# MICOS complex subunit MIC60 (MIC60), Candida albicans

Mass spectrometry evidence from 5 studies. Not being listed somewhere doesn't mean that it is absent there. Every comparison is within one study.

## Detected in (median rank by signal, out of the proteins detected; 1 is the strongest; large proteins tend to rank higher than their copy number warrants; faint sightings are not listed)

  cultured cells: #620 of 3600 (3 studies, 220 to 890)
  bone marrow-derived macrophages (Mus musculus with Candida albicans): #1700 of 9300 (1 study)

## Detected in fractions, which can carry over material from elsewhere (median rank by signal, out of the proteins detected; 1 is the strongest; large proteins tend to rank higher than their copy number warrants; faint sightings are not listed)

  cultured cells, mitochondria: #67 of 2000 (1 study)